**Arabidopsis thaliana MOT2 – Molybdate transporter 2**

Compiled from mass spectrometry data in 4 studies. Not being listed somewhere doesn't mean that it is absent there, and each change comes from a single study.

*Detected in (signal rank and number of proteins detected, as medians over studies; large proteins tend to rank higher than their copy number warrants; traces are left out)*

- root — rank 4400 of 7800 (2 studies, 3600 to 5200)
- whole plant — rank 7100 of 10000 (1 study)

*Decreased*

- leaves of 28-day-old Arabidopsis thaliana plants | pNHP1 line vs wild type | 2.3x (n=3)